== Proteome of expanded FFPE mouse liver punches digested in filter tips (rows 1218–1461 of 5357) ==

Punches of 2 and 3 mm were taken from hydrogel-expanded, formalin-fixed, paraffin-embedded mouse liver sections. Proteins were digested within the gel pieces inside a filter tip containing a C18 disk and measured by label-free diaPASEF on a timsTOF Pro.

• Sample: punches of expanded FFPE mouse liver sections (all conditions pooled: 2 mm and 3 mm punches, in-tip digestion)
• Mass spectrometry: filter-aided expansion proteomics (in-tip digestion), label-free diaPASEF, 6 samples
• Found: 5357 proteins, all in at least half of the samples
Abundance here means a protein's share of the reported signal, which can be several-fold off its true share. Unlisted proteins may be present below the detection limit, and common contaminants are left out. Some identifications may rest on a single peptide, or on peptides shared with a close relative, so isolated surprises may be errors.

Rank	Symbol	Accession	Description	Abundance (ppm)	Detected in
1218	Kdm4a	Q8BW72	Lysine-specific demethylase 4A	130	6/6
1219	Sfxn5	Q925N0	Sideroflexin-5	130	6/6
1220	Rplp1	P47955	Large ribosomal subunit protein P1	130	6/6
1221	Nfs1	Q9Z1J3	Cysteine desulfurase	130	6/6
1222	Coro1b	Q9WUM3	Coronin-1B	130	6/6
1223	Cmah	Q61419	Cytidine monophosphate-N-acetylneuraminic acid hydroxylase	130	6/6
1224	Csnk2a1	Q60737	Casein kinase II subunit alpha	130	6/6
1225	Prkaca	P05132	cAMP-dependent protein kinase catalytic subunit alpha	130	6/6
1226	Fam162a	Q9D6U8	Protein FAM162A	130	6/6
1227	Lrpap1	P55302	Alpha-2-macroglobulin receptor-associated protein	130	6/6
1228	Blvra	Q9CY64	Biliverdin reductase A	130	6/6
1229	Gps1	Q99LD4	COP9 signalosome complex subunit 1	130	6/6
1230	Cul4a	Q3TCH7	Cullin-4A	130	6/6
1231	Gnpnat1	Q9JK38	Glucosamine 6-phosphate N-acetyltransferase	130	6/6
1232	Copg2	Q9QXK3	Coatomer subunit gamma-2	130	6/6
1233	Sars1	P26638	Serine--tRNA ligase, cytoplasmic	130	6/6
1234	Timm44	O35857	Mitochondrial import inner membrane translocase subunit TIM44	130	6/6
1235	FAM120A	Q6A0A9	Constitutive coactivator of PPAR-gamma-like protein 1	130	6/6
1236	Anxa7	Q07076	Annexin A7	130	6/6
1237	Vps4b	P46467	Vacuolar protein sorting-associated protein 4B	130	6/6
1238	Epn1	Q80VP1	Epsin-1	130	6/6
1239	Rab2a	P53994	Ras-related protein Rab-2A	130	6/6
1240	Zfp36	P22893	mRNA decay activator protein ZFP36	130	6/6
1241	Rer1	Q9CQU3	Protein RER1	130	6/6
1242	Vim	P20152	Vimentin	130	6/6
1243	Clic4	Q9QYB1	Chloride intracellular channel protein 4	130	6/6
1244	Pycr3	Q9DCC4	Pyrroline-5-carboxylate reductase 3	130	6/6
1245	Dnm1l	Q8K1M6	Dynamin-1-like protein	130	6/6
1246	Vdac3	Q60931	Non-selective voltage-gated ion channel VDAC3	130	6/6
1247	Adhfe1	Q8R0N6	Hydroxyacid-oxoacid transhydrogenase, mitochondrial	130	6/6
1248	Matr3	Q8K310	Matrin-3	130	6/6
1249	Apool	Q78IK4	MICOS complex subunit Mic27	120	6/6
1250	Osbp	Q3B7Z2	Oxysterol-binding protein 1	120	6/6
1251	Des	P31001	Desmin	120	6/6
1252	Rdh11	Q9QYF1	Retinol dehydrogenase 11	120	6/6
1253	Ubr4	A2AN08	E3 ubiquitin-protein ligase UBR4	120	6/6
1254	Rnpep	Q8VCT3	Aminopeptidase B	120	6/6
1255	Vapa	Q9WV55	Vesicle-associated membrane protein-associated protein A	120	6/6
1256	Gdi1	P50396	Rab GDP dissociation inhibitor alpha	120	6/6
1257	Srp68	Q8BMA6	Signal recognition particle subunit SRP68	120	6/6
1258	Tm9sf2	P58021	Transmembrane 9 superfamily member 2	120	6/6
1259	Ctnnd1	P30999	Catenin delta-1	120	6/6
1260	Akr1b1	P45376	Aldo-keto reductase family 1 member B1	120	6/6
1261	Cdk5rap3	Q99LM2	CDK5 regulatory subunit-associated protein 3	120	6/6
1262	Pmpca	Q9DC61	Mitochondrial-processing peptidase subunit alpha	120	6/6
1263	Pls3	Q99K51	Plastin-3	120	6/6
1264	Pmm2	Q9Z2M7	Phosphomannomutase 2	120	6/6
1265	Srm	Q64674	Spermidine synthase	120	6/6
1266	Isoc2a	P85094	Isochorismatase domain-containing protein 2A	120	6/6
1267	Uqcr10	Q8R1I1	Cytochrome b-c1 complex subunit 9	120	6/6
1268	Eif2a	Q8BJW6	Eukaryotic translation initiation factor 2A	120	6/6
1269	Pcyox1	Q9CQF9	Prenylcysteine oxidase 1	120	6/6
1270	Rtn3	Q9ES97	Reticulon-3	120	6/6
1271	Gspt1	Q8R050	Eukaryotic peptide chain release factor GTP-binding subunit ERF3A	120	6/6
1272	Strap	Q9Z1Z2	Serine-threonine kinase receptor-associated protein	120	6/6
1273	Stat5b	P42232	Signal transducer and activator of transcription 5B	120	6/6
1274	Mtnd1	P03888	NADH-ubiquinone oxidoreductase chain 1	120	6/6
1275	Tmed4	Q8R1V4	Transmembrane emp24 domain-containing protein 4	120	6/6
1276	Timm10	P62073	Mitochondrial import inner membrane translocase subunit Tim10	120	6/6
1277	Rbmxl1	Q91VM5	RNA binding motif protein, X-linked-like-1	120	6/6
1278	Rbbp4	Q60972	Histone-binding protein RBBP4	120	6/6
1279	Macf1	Q9QXZ0	Microtubule-actin cross-linking factor 1, isoforms 1/2/3/4	120	6/6
1280	Arpc4	P59999	Actin-related protein 2/3 complex subunit 4	120	6/6
1281	Ndufab1	Q9CR21	Acyl carrier protein, mitochondrial	120	6/6
1282	Prpsap1	Q9D0M1	Phosphoribosyl pyrophosphate synthase-associated protein 1	120	6/6
1283	Galt	Q03249	Galactose-1-phosphate uridylyltransferase	120	6/6
1284	Atp6v1e1	P50518	V-type proton ATPase subunit E 1	120	6/6
1285	Strip1	Q8C079	Striatin-interacting protein 1	120	6/6
1286	Slc25a45	Q8CFJ7	Solute carrier family 25 member 45	120	6/6
1287	Mylk	Q6PDN3	Myosin light chain kinase, smooth muscle	120	6/6
1288	Apoa2	P09813	Apolipoprotein A-II	120	6/6
1289	Cse1l	Q9ERK4	Exportin-2	120	6/6
1290	Ndufa2	Q9CQ75	NADH dehydrogenase [ubiquinone] 1 alpha subcomplex subunit 2	120	6/6
1291	G6pdx	Q00612	Glucose-6-phosphate 1-dehydrogenase X	120	6/6
1292	Adrm1	Q9JKV1	Proteasomal ubiquitin receptor ADRM1	120	6/6
1293	Umps	P13439	Uridine 5'-monophosphate synthase	120	6/6
1294	Ctsa	P16675	Lysosomal protective protein	120	6/6
1295	Nudt19	P11930	Acyl-coenzyme A diphosphatase NUDT19	120	6/6
1296	Emc8	O70378	ER membrane protein complex subunit 8	120	6/6
1297	Ahsg	P29699	Alpha-2-HS-glycoprotein	120	6/6
1298	Mrpl37	Q921S7	Large ribosomal subunit protein mL37	120	6/6
1299	Dnaja3	Q99M87	DnaJ homolog subfamily A member 3, mitochondrial	120	6/6
1300	Get3	O54984	ATPase GET3	120	6/6
1301	Cyp4a10	O88833	Cytochrome P450 4A10	120	6/6
1302	Plaa	P27612	Phospholipase A-2-activating protein	120	6/6
1303	Ca14	Q9WVT6	Carbonic anhydrase 14	120	6/6
1304	Pdk1	Q8BFP9	[Pyruvate dehydrogenase (acetyl-transferring)] kinase isozyme 1, mitochondrial	120	6/6
1305	Map2k1	P31938	Dual specificity mitogen-activated protein kinase kinase 1	120	6/6
1306	Sharpin	Q91WA6	Sharpin	120	6/6
1307	Slc25a17	O70579	Peroxisomal membrane protein PMP34	120	6/6
1308	Dhfr	P00375	Dihydrofolate reductase	120	6/6
1309	Ddrgk1	Q80WW9	DDRGK domain-containing protein 1	120	6/6
1310	Trim28	Q62318	Transcription intermediary factor 1-beta	110	6/6
1311	Nudt12	Q9DCN1	NAD-capped RNA hydrolase NUDT12	110	6/6
1312	Lars1	Q8BMJ2	Leucine--tRNA ligase, cytoplasmic	110	6/6
1313	Mtx1	P47802	Metaxin-1	110	6/6
1314	Slc25a12	Q8BH59	Electrogenic aspartate/glutamate antiporter SLC25A12, mitochondrial	110	6/6
1315	Hmgcs1	Q8JZK9	Hydroxymethylglutaryl-CoA synthase, cytoplasmic	110	6/6
1316	Acp6	Q8BP40	Lysophosphatidic acid phosphatase type 6	110	6/6
1317	Rps29	P62274	Small ribosomal subunit protein uS14	110	6/6
1318	Dpysl2	O08553	Dihydropyrimidinase-related protein 2	110	6/6
1319	Gchfr	P99025	GTP cyclohydrolase 1 feedback regulatory protein	110	6/6
1320	Cdo1	P60334	Cysteine dioxygenase type 1	110	6/6
1321	Ndufa7	Q9Z1P6	NADH dehydrogenase [ubiquinone] 1 alpha subcomplex subunit 7	110	6/6
1322	Tfam	P40630	Transcription factor A, mitochondrial	110	6/6
1323	Mug2	P28666	Murinoglobulin-2	110	6/6
1324	Napa	Q9DB05	Alpha-soluble NSF attachment protein	110	6/6
1325	Selenoo	Q9DBC0	Protein adenylyltransferase SelO, mitochondrial	110	6/6
1326	Tat	Q8QZR1	Tyrosine aminotransferase	110	6/6
1327	Nsfl1c	Q9CZ44	NSFL1 cofactor p47	110	6/6
1328	Ppa2	Q91VM9	Inorganic pyrophosphatase 2, mitochondrial	110	6/6
1329	Atl2	Q6PA06	Atlastin-2	110	6/6
1330	Eif3h	Q91WK2	Eukaryotic translation initiation factor 3 subunit H	110	6/6
1331	Eea1	Q8BL66	Early endosome antigen 1	110	6/6
1332	Ugt2a1	Q80X89	UDP-glucuronosyltransferase 2A1	110	6/6
1333	Adh4	Q9QYY9	All-trans-retinol dehydrogenase [NAD(+)] ADH4	110	6/6
1334	Csk	P41241	Tyrosine-protein kinase CSK	110	6/6
1335	Gmppa	Q922H4	Mannose-1-phosphate guanylyltransferase regulatory subunit alpha	110	6/6
1336	Ambp	Q07456	Protein AMBP	110	6/6
1337	Asph	Q8BSY0	Aspartyl/asparaginyl beta-hydroxylase	110	6/6
1338	Acbd5	Q5XG73	Acyl-CoA-binding domain-containing protein 5	110	6/6
1339	Arl8b	Q9CQW2	ADP-ribosylation factor-like protein 8B	110	6/6
1340	Gaa	P70699	Lysosomal alpha-glucosidase	110	6/6
1341	Nsun2	Q1HFZ0	RNA cytosine C(5)-methyltransferase NSUN2	110	6/6
1342	Pigr	O70570	Polymeric immunoglobulin receptor	110	6/6
1343	Itgb1	P09055	Integrin beta-1	110	6/6
1344	Lpcat3	Q91V01	Lysophospholipid acyltransferase 5	110	6/6
1345	Ifitm3	Q9CQW9	Interferon-induced transmembrane protein 3	110	6/6
1346	Fkbp3	Q62446	Peptidyl-prolyl cis-trans isomerase FKBP3	110	6/6
1347	Bub3	Q9WVA3	Mitotic checkpoint protein BUB3	110	6/6
1348	Mia2	Q91ZV0	Melanoma inhibitory activity protein 2	110	6/6
1349	Cope	O89079	Coatomer subunit epsilon	110	6/6
1350	Rabggta	Q9JHK4	Geranylgeranyl transferase type-2 subunit alpha	110	6/6
1351	Twf1	Q91YR1	Twinfilin-1	110	6/6
1352	Zmpste24	Q80W54	CAAX prenyl protease 1 homolog	110	6/6
1353	Srpra	Q9DBG7	Signal recognition particle receptor subunit alpha	110	6/6
1354	Fermt2	Q8CIB5	Fermitin family homolog 2	110	6/6
1355	Ndufb5	Q9CQH3	NADH dehydrogenase [ubiquinone] 1 beta subcomplex subunit 5, mitochondrial	110	6/6
1356	Sbds	P70122	Ribosome maturation protein SBDS	110	6/6
1357	Sts	P50427	Steryl-sulfatase	110	6/6
1358	Kif5b	Q61768	Kinesin-1 heavy chain	110	6/6
1359	Arhgdib	Q61599	Rho GDP-dissociation inhibitor 2	110	6/6
1360	Psmb8	P28063	Proteasome subunit beta type-8	110	6/6
1361	Ddi2	A2ADY9	Protein DDI1 homolog 2	110	6/6
1362	Usp9x	P70398	Ubiquitin carboxyl-terminal hydrolase 9X	110	6/6
1363	Peak1	Q69Z38	Inactive tyrosine-protein kinase PEAK1	110	6/6
1364	Scrn3	Q3TMH2	Secernin-3	110	6/6
1365	Usp10	P52479	Ubiquitin carboxyl-terminal hydrolase 10	110	6/6
1366	Sult1d1	Q3UZZ6	Sulfotransferase 1 family member D1	110	6/6
1367	Samhd1	Q60710	Deoxynucleoside triphosphate triphosphohydrolase SAMHD1	110	6/6
1368	Rbbp9	O88851	Serine hydrolase RBBP9	110	6/6
1369	Cars1	Q9ER72	Cysteine--tRNA ligase, cytoplasmic	110	6/6
1370	Khdrbs1	Q60749	KH domain-containing, RNA-binding, signal transduction-associated protein 1	110	6/6
1371	Hnrnpa1	P49312	Heterogeneous nuclear ribonucleoprotein A1	110	6/6
1372	Isg15	Q64339	Ubiquitin-like protein ISG15	110	6/6
1373	Creld2	Q9CYA0	Protein disulfide isomerase Creld2	110	6/6
1374	Prep	Q9QUR6	Prolyl endopeptidase	110	6/6
1375	Nfu1	Q9QZ23	NFU1 iron-sulfur cluster scaffold homolog, mitochondrial	110	6/6
1376	Rgs12	Q8CGE9	Regulator of G-protein signaling 12	110	6/6
1377	Gsdmd	Q9D8T2	Gasdermin-D	110	6/6
1378	Casp3	P70677	Caspase-3	110	6/6
1379	Cgn	P59242	Cingulin	110	6/6
1380	Ap1b1	O35643	AP-1 complex subunit beta-1	110	6/6
1381	Coq5	Q9CXI0	2-methoxy-6-polyprenyl-1,4-benzoquinol methylase, mitochondrial	110	6/6
1382	Helz2	E9QAM5	3'-5' exoribonuclease HELZ2	110	6/6
1383	Ptges3	Q9R0Q7	Prostaglandin E synthase 3	110	6/6
1384	Mapk1	P63085	Mitogen-activated protein kinase 1	110	6/6
1385	Stt3b	Q3TDQ1	Dolichyl-diphosphooligosaccharide--protein glycosyltransferase subunit STT3B	110	6/6
1386	Psmb9	P28076	Proteasome subunit beta type-9	110	6/6
1387	Rps27	Q6ZWU9	Small ribosomal subunit protein eS27	110	6/6
1388	Tfr2	Q9JKX3	Transferrin receptor protein 2	110	6/6
1389	Slc29a1	Q9JIM1	Equilibrative nucleoside transporter 1	110	6/6
1390	Stom	P54116	Stomatin	110	6/6
1391	Mocs1	Q5RKZ7	Molybdenum cofactor biosynthesis protein 1	110	6/6
1392	Snx24	Q9CRB0	Sorting nexin-24	110	6/6
1393	Sdhc	Q9CZB0	Succinate dehydrogenase cytochrome b560 subunit, mitochondrial	110	6/6
1394	Manf	Q9CXI5	Mesencephalic astrocyte-derived neurotrophic factor	100	6/6
1395	Ndufaf4	Q9D1H6	NADH dehydrogenase [ubiquinone] 1 alpha subcomplex assembly factor 4	100	6/6
1396	Lum	P51885	Lumican	100	6/6
1397	Ociad1	Q9CRD0	OCIA domain-containing protein 1	100	6/6
1398	Eif3i	Q9QZD9	Eukaryotic translation initiation factor 3 subunit I	100	6/6
1399	Uba5	Q8VE47	Ubiquitin-like modifier-activating enzyme 5	100	6/6
1400	G6pc1	P35576	Glucose-6-phosphatase catalytic subunit 1	100	6/6
1401	Aimp2	Q8R010	Aminoacyl tRNA synthase complex-interacting multifunctional protein 2	100	6/6
1402	Anxa2	P07356	Annexin A2	100	6/6
1403	Man2a1	P27046	Alpha-mannosidase 2	100	6/6
1404	Rac1	P63001	Ras-related C3 botulinum toxin substrate 1	100	6/6
1405	U2surp	Q6NV83	U2 snRNP-associated SURP motif-containing protein	100	6/6
1406	Trrap	Q80YV3	Transformation/transcription domain-associated protein	100	6/6
1407	Tut7	Q5BLK4	Terminal uridylyltransferase 7	100	6/6
1408	Lipa	Q9Z0M5	Lysosomal acid lipase/cholesteryl ester hydrolase	100	6/6
1409	Nme3	Q9WV85	Nucleoside diphosphate kinase 3	100	6/6
1410	Echdc1	Q9D9V3	Ethylmalonyl-CoA decarboxylase	100	6/6
1411	Alyref	O08583	THO complex subunit 4	100	6/6
1412	Mcu	Q3UMR5	Calcium uniporter protein, mitochondrial	100	6/6
1413	Tmem19	Q91W52	Transmembrane protein 19	100	5/6
1414	Scarb1	Q61009	Scavenger receptor class B member 1	100	6/6
1415	Yars1	Q91WQ3	Tyrosine--tRNA ligase, cytoplasmic	100	6/6
1416	Myo1c	Q9WTI7	Unconventional myosin-Ic	100	6/6
1417	Gsta2	P10648	Glutathione S-transferase A2	100	6/6
1418	Babam1	Q3UI43	BRISC and BRCA1-A complex member 1	100	6/6
1419	Serpina1b	P22599	Alpha-1-antitrypsin 1-2	100	6/6
1420	Npepl1	Q6NSR8	Probable aminopeptidase NPEPL1	100	6/6
1421	Gna11	P21278	Guanine nucleotide-binding protein subunit alpha-11	100	6/6
1422	Eefsec	Q9JHW4	Selenocysteine-specific elongation factor	100	6/6
1423	Acot12	Q9DBK0	Acetyl-coenzyme A thioesterase	100	6/6
1424	Tram1	Q91V04	Translocating chain-associated membrane protein 1	100	6/6
1425	Polr2a	P08775	DNA-directed RNA polymerase II subunit RPB1	100	6/6
1426	Snx2	Q9CWK8	Sorting nexin-2	100	6/6
1427	Atp13a1	Q9EPE9	Endoplasmic reticulum transmembrane helix translocase	100	6/6
1428	Zfyve16	Q80U44	Zinc finger FYVE domain-containing protein 16	100	6/6
1429	Memo1	Q91VH6	Protein MEMO1	100	6/6
1430	Picalm	Q7M6Y3	Phosphatidylinositol-binding clathrin assembly protein	100	6/6
1431	Csde1	Q91W50	Cold shock domain-containing protein E1	100	6/6
1432	Impdh2	P24547	Inosine-5'-monophosphate dehydrogenase 2	100	6/6
1433	Ergic1	Q9DC16	Endoplasmic reticulum-Golgi intermediate compartment protein 1	100	6/6
1434	Pnpt1	Q8K1R3	Polyribonucleotide nucleotidyltransferase 1, mitochondrial	100	6/6
1435	Art4	Q9CRA0	Ecto-ADP-ribosyltransferase 4	100	6/6
1436	Eif4b	Q8BGD9	Eukaryotic translation initiation factor 4B	100	6/6
1437	Adi1	Q99JT9	Acireductone dioxygenase	100	6/6
1438	Abhd3	Q91ZH7	Phospholipase ABHD3	100	6/6
1439	Ap3b1	Q9Z1T1	AP-3 complex subunit beta-1	100	6/6
1440	Mrps31	Q61733	Small ribosomal subunit protein mS31	100	6/6
1441	Man2b1	O09159	Lysosomal alpha-mannosidase	100	6/6
1442	Anp32b	Q9EST5	Acidic leucine-rich nuclear phosphoprotein 32 family member B	100	6/6
1443	Gjb1	P28230	Gap junction beta-1 protein	100	6/6
1444	Stim1	P70302	Stromal interaction molecule 1	100	6/6
1445	Parp12	Q8BZ20	Protein mono-ADP-ribosyltransferase PARP12	100	6/6
1446	Dcakd	Q8BHC4	Dephospho-CoA kinase domain-containing protein	100	6/6
1447	Iyd	Q9DCX8	Iodotyrosine deiodinase 1	99	6/6
1448	Nap1l4	Q78ZA7	Nucleosome assembly protein 1-like 4	99	6/6
1449	Eml2	Q7TNG5	Echinoderm microtubule-associated protein-like 2	99	6/6
1450	Dnajc11	Q5U458	DnaJ homolog subfamily C member 11	99	6/6
1451	Usp47	Q8BY87	Ubiquitin carboxyl-terminal hydrolase 47	99	6/6
1452	Sri	Q6P069	Sorcin	99	6/6
1453	Ramp1	Q9WTJ5	Receptor activity-modifying protein 1	99	6/6
1454	Emc1	Q8C7X2	ER membrane protein complex subunit 1	99	6/6
1455	Bzw1	Q9CQC6	eIF5-mimic protein 2	99	6/6
1456	Timm10b	Q9WV96	Mitochondrial import inner membrane translocase subunit Tim10 B	99	6/6
1457	Ap1m1	P35585	AP-1 complex subunit mu-1	98	6/6
1458	Ufd1	P70362	Ubiquitin recognition factor in ER-associated degradation protein 1	98	6/6
1459	Afmid	Q8K4H1	Kynurenine formamidase	98	6/6
1460	Tmem97	Q8VD00	Sigma intracellular receptor 2	98	4/6
1461	Naga	Q9QWR8	Alpha-N-acetylgalactosaminidase	98	6/6